## uba-1 (E1 ubiquitin-activating enzyme) in Caenorhabditis elegans [Q27481]

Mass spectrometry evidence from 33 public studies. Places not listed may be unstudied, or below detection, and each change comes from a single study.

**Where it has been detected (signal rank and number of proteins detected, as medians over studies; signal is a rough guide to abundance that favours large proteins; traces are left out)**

embryo: rank 66 of 1900 (1 study)
dauer larva: rank 100 of 3100 (1 study)
whole animal: rank 140 of 3300 (4 studies, 39 to 250)
larva: rank 170 of 3300 (1 study)
young adult: rank 170 of 3000 (4 studies, 57 to 210)
whole body (Caenorhabditis elegans with Salmonella enterica): rank 66 of 320 (1 study)
gonad: rank 210 of 2500 (1 study)
whole organism: rank 340 of 4100 (6 studies, 120 to 2000)
L4 larva: rank 240 of 1700 (1 study)
germline: rank 170 of 720 (1 study)
whole body: rank 270 of 1800 (9 studies, middle half 73 to 320)
intestine: rank 320 of 2100 (1 study)
whole worm: rank 400 of 1400 (1 study)
adult worm: rank 500 of 2100 (1 study)

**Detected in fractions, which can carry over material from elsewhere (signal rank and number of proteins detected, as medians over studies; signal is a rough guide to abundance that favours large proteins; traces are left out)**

whole-animal lysate, soluble fraction: rank 120 of 4000 (1 study)
whole-animal lysate, insoluble fraction: rank 110 of 2700 (1 study)
whole animal, insoluble fraction: rank 140 of 3900 (1 study)
whole animal, polysomes: rank 410 of 2900 (1 study)

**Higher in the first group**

whole adult C. elegans worms | day 15 vs day 1 of adulthood, wild type | 1.6-fold (n=4)

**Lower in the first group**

insoluble fraction of lysate from non-synchronized hsp-17 deletion Caenorhabditis elegans heated at 37 °C | added Hsp16.2 vs no added chaperone | 2.7-fold (n=4)
whole adult C. elegans worms | daf-2(e1370) vs wild type, both at day 15 of adulthood | 2.1-fold (n=4)

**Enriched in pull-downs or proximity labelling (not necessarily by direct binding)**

streptavidin pull-downs from L4-stage Caenorhabditis elegans worms grown on OP50 with biotin at 25 C | MSTR-1::TurboID pull-down vs wild-type N2 (no TurboID) | 3.2-fold (n=3)
antiserum co-immunoprecipitations from lysate of mixed-stage Caenorhabditis elegans worms | Sip1 pull-down vs pre-immune serum control, at 37 °C | 3.4-fold (n=3)
antiserum co-immunoprecipitations from lysate of mixed-stage Caenorhabditis elegans worms | Hsp16.2 pull-down vs pre-immune serum control, at 37 °C | 3.3-fold (n=3)

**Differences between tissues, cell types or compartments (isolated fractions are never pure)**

Caenorhabditis elegans | gonad vs intestine | 3.9-fold higher (n=3)

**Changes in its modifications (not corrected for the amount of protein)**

K780 ubiquitination (diGly remnant on lysine) (Q3S1J5): whole day-5 adult Caenorhabditis elegans worms | rpn-6 RNAi vs empty-vector RNAi | 2.1-fold lower (n=3)